## Polypeptide N-acetylgalactosaminyltransferase (I79_002304), Cricetulus griseus [G3GX17]

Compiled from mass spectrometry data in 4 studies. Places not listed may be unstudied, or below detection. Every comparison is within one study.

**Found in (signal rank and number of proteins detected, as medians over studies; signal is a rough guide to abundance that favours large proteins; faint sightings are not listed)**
* CHO-K1GS cells: #540 of 4700 (1 study)
* CHO-K1 cells: #1200 of 4400 (3 studies, 820 to 1800)

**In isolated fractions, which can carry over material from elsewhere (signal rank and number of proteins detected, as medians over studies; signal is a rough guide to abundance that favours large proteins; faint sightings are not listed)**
* CHO cells, subcellular fractions pooled: #990 of 4600 (1 study)